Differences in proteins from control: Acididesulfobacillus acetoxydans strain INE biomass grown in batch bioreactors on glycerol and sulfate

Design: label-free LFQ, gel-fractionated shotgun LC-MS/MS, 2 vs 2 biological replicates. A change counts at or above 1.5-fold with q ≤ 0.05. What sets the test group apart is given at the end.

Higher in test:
DEACI_2255	8.2x
DEACI_3880	3.6x
DEACI_0676 (Polysulphide reductase NrfD)	2.9x
DEACI_3304 (ROK family)	2.7x
DEACI_3644	2.5x
DEACI_0505	2.5x
DEACI_3872	2.4x
DEACI_4024 (Small, acid-soluble spore proteins, alpha/beta type)	2.2x
DEACI_0504 (Antidote-toxin recognition MazE)	2.2x
DEACI_0585 (Bacterial capsule synthesis protein PGA_cap YfkN)	2.1x
DEACI_4134 (HD domain protein)	1.9x
DEACI_0635	1.9x
DEACI_1068 (Oligoendopeptidase F)	1.9x
DEACI_0748 (Alcohol dehydrogenase, iron-type, conserved site)	1.9x
DEACI_1343 (NADH-dependent phenylglyoxylate dehydrogenase subunit epsilon)	1.8x
DEACI_1797 (Oligopeptidase F)	1.8x
DEACI_0808	1.8x
DEACI_1067 (Methyl-accepting chemotaxis protein (MCP) signalling domain)	1.8x
DEACI_2632 (FeoB-associated Cys-rich membrane protein)	1.8x
DEACI_2954	1.7x
DEACI_1823 (Ferritin-like superfamily)	1.7x
DEACI_0812 (NAD(P)H:quinone oxidoreductase)	1.7x
DEACI_2213	1.7x
DEACI_1653 (Haloacid dehalogenase domain protein hydrolase)	1.7x
DEACI_2490 (Curved DNA-binding protein)	1.6x
DEACI_1184	1.6x
DEACI_0810	1.6x
DEACI_2591 (3-deoxy-8-phosphooctulonate synthase/3-deoxy-7-phosphoheptulonate synthase)	1.6x
DEACI_4092	1.6x
DEACI_2546 (5-(Carboxyamino)imidazole ribonucleotide mutase)	1.6x
DEACI_1340 (Glutamate synthase large subunit domain 1 stand-alone protein)	1.6x
DEACI_0805 (Phosphate propanoyltransferase)	1.6x
DEACI_1004 (FAD dependent oxidoreductase)	1.6x
DEACI_1946 (Acyl-CoA dehydrogenase/oxidase C-terminal)	1.6x
DEACI_3200	1.5x
DEACI_0922 (Protein QmcA)	1.5x

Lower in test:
DEACI_1390 (CBS domain pair protein)	22x
DEACI_0974 (Dipicolinic acid synthetase, subunit B)	16x
DEACI_3018	12x
DEACI_3233	9.3x
DEACI_1907 (ATPase involved in DNA replication initiation)	8.1x
DEACI_1465 (methylmalonate-semialdehyde dehydrogenase (CoA acylating))	6.3x
DEACI_1745 (Hsp20/alpha crystallin family)	4.9x
DEACI_2053 (Flagellin)	4.7x
DEACI_4044 (TVP38/TMEM64 family membrane protein)	4.2x
DEACI_2057 (Autoinducer 2 import system permease protein LsrD)	3.8x
DEACI_1074 (Pyruvate:ferredoxin oxidoreductase)	3.3x
DEACI_3701	3.2x
DEACI_3445	3.2x
DEACI_0135 (UPF0701 protein YloC)	3.1x
DEACI_2069 (Cell wall binding repeat 2)	2.5x
DEACI_0201 (D-ribose-binding protein)	2.3x
DEACI_3940	2.2x
DEACI_0179 (Sporulation protein, YlmC/YmxH)	2.1x
DEACI_0148 (DUF5317 domain-containing protein)	2.1x
DEACI_2543 (Purine nucleoside phosphorylase)	2.1x
DEACI_0720 (Serine acetyltransferase)	2x
DEACI_3440	1.9x
DEACI_2952 (Glycoside hydrolase superfamily)	1.9x
DEACI_1748 (AP endonuclease 2)	1.8x
DEACI_1336 (histidine kinase)	1.8x
DEACI_0665	1.8x
DEACI_0149 (Cyclic di-GMP phosphodiesterase response regulator RpfG)	1.8x
DEACI_1590 (Uncharacterized protein)	1.8x
DEACI_0141 (Stage 0 sporulation protein A homolog)	1.8x
DEACI_0732 (Circadian input-output histidine kinase CikA)	1.7x
DEACI_0209 (Acetoacetate metabolism regulatory protein AtoC)	1.7x
DEACI_0642	1.7x
DEACI_2951	1.7x
DEACI_0239 (GrpB/Dephospho-CoA kinase)	1.7x
DEACI_2295	1.6x
DEACI_3223	1.6x
DEACI_0162 (Amino acid permease/ SLC12A domain-containing protein)	1.6x
DEACI_2607 (Ribosomal RNA small subunit methyltransferase J)	1.6x
DEACI_2767	1.6x
DEACI_2950	1.6x
DEACI_0274 (CheW-like domain protein)	1.6x
DEACI_1129 (Propeptide PepSY amd peptidase M4)	1.6x

The comparison: pH 3.9 vs pH 5.0 growth. Acididesulfobacillus acetoxydans strain INE is a moderately acidophilic, spore-forming sulfate-reducing bacterium from acidic river sediments, with a growth optimum at pH 5.0 and a lower limit near pH 3.8. Cells were grown in pH-controlled batch bioreactors on glycerol with sulfate as electron acceptor, held either at pH 3.9 or at pH 5.0. Biomass was harvested at about 80% of maximum optical density, and the whole-cell proteomes were compared to look for acid-stress responses.

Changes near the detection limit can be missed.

Decreases at pH 3.9 include motility and sporulation functions, among them flagellin and dipicolinic acid synthetase subunit B (both among the larger falls) and, more modestly, a YlmC/YmxH sporulation protein and a stage 0 sporulation protein A homolog, although a small acid-soluble spore protein rises. A poly-gamma-glutamate capsule synthesis protein is about twofold higher at low pH, in line with a proposed capsule-based defence against acidity. Many of the changed proteins carry no functional annotation in this newly described genome.